== Sftpd – Pulmonary surfactant-associated protein D, Mus musculus [P50404] ==

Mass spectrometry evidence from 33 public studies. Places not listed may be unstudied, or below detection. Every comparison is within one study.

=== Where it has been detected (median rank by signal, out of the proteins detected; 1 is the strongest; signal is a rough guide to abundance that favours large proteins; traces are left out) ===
bronchoalveolar lavage fluid  #10 of 690 (4 studies, 7 to 64)
type II pneumocytes  #220 of 1600 (1 study)
tear fluid  #640 of 1300 (2 studies, 480 to 790)
alveolar type 2 cells  #1100 of 3700 (1 study)
lung  #1600 of 5800 (17 studies, middle half 1000 to 2000)
pancreatic cancer organoids  #2100 of 5100 (1 study)
saliva  #1900 of 2700 (1 study)
lung tumor  #2900 of 5000 (2 studies, 2800 to 3000)

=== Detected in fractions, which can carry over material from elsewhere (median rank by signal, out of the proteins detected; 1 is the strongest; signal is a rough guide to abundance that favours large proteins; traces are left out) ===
bronchoalveolar lavage fluid, extracellular vesicles  #5 of 330 (1 study)
lung, extracellular vesicles  #350 of 2600 (1 study)
lung, nuclear extract  #1200 of 7400 (1 study)

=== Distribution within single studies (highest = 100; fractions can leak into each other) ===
lung 100

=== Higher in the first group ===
carbon black (162 µg, day 1) vs vehicle control, in bronchoalveolar lavage fluid of mice after intratracheal instillation: 1.6x (n=3)
Nedd4-2 conditional knockout vs control, both on vehicle food, in lungs of adult mice with doxycycline-inducible Nedd4-2 deletion in lung epithelial cells and littermate controls: 2.8x (n=8)
bleomycin-induced fibrosis at day 28 vs healthy day 0, in lung tissue of mice: 2.2x (n=4)
bleomycin (21 days) vs PBS, in wild type, in lung of adult C57BL/6J mice: 1.4x (n=3)
aged vs young, in males, in tear fluid of C57BL/6 mice: 2.1x (n=11)

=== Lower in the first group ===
pirfenidone vs vehicle in Nedd4-2 conditional knockout mice, in lungs of adult mice with doxycycline-inducible Nedd4-2 deletion in lung epithelial cells and littermate controls: 2.2x (n=8)

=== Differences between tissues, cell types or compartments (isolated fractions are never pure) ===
lung vs liver, ZT7, in Mus musculus nuclear extract: quantified only in Lung ZT7 (n=3)
lung vs liver, ZT10, in Mus musculus nuclear extract: quantified only in Lung ZT10 (n=3)